Title: INPP5K (Inositol-polyphosphate 5-phosphatase) in Gallus gallus

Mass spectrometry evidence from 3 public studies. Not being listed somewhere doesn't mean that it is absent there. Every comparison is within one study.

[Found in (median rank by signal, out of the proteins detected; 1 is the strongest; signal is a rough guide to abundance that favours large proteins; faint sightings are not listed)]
- brain — rank 3800 of 6300 (1 study)

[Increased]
- chondrogenic micromass cultures from chicken embryonic limb bud chondroprogenitor cells; day 15 vs day 1 of chondrogenic culture: 3.3x (n=3)

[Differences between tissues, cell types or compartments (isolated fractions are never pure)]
- Gallus gallus embryo cells; migrasomes (collagen) vs cell body: 1.7x higher (n=3)